== DG 42:3 ==

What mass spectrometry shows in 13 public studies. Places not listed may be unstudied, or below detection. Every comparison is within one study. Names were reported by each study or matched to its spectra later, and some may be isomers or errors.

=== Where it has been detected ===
  kidney (Mus musculus) — 2 studies
  sciatic nerve (Mus musculus) — 2 studies
  liver (Mus musculus) — 2 studies
  retina (Mus musculus) — 1 study
  blood plasma (Mus musculus) — 1 study
  epididymal adipose tissue (Mus musculus) — 1 study
  cerebral cortex (Mus musculus) — 1 study
  heart (Mus musculus) — 1 study
  inguinal adipose tissue (Mus musculus) — 1 study
  perigonadal adipose tissue (Mus musculus) — 1 study
  blood plasma (Rattus norvegicus) — 1 study
  supraspinatus muscle (Rattus norvegicus) — 1 study
  distal colon (Rattus norvegicus) — 1 study
  colon (Rattus norvegicus) — 1 study
  intestinal neoplasm (Rattus norvegicus) — 1 study
  blood serum (Rattus norvegicus) — 1 study